dnj-27 (DNaJ domain (Prokaryotic heat shock protein)) in Caenorhabditis elegans

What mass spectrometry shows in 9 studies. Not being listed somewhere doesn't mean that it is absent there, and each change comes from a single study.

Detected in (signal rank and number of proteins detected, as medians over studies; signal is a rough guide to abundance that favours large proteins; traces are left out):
  young adult	no. 2000 of 5200 (2 studies, 1900 to 2200)
  larva	no. 2100 of 3300 (1 study)
  whole animal	no. 3100 of 6000 (1 study)
  whole organism	no. 3200 of 5200 (2 studies)

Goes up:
  day 6 vs day 0, wild type [insoluble protein aggregates from Caenorhabditis elegans]: 3.7× (n=3)

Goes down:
  UV-B (60 mJ/cm2, 6 h) vs mock treatment [whole L1 larvae of Caenorhabditis elegans (wild type N2)]: 1.5× (n=5)
  UV-B (60 mJ/cm2, 6 h) vs mock treatment [whole L1 larvae of Caenorhabditis elegans lin-52(n771) mutants]: 1.7× (n=5)
  cisplatin (300 ug/ml, 6 h) vs untreated [1-day-old adult Caenorhabditis elegans wild-type worms]: 1.7× (n=4)
  cisplatin (300 ug/ml, 6 h) vs untreated, in sek-1 mutants [1-day-old adult Caenorhabditis elegans sek-1 mutant worms]: 1.4× (n=4)

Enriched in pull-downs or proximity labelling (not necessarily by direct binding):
  SNA-2::GFP pull-down vs control beads, DMSO-treated embryos [anti-GFP pull-downs from embryo extracts of C. elegans expressing SNA-2::GFP and auxin-degron-tagged SNA-3]: 2.6× (n=3)
  SNA-2::GFP pull-down vs control beads, 5-Ph-IAA-AM-treated embryos [anti-GFP pull-downs from embryo extracts of C. elegans expressing SNA-2::GFP and auxin-degron-tagged SNA-3]: 2.7× (n=3)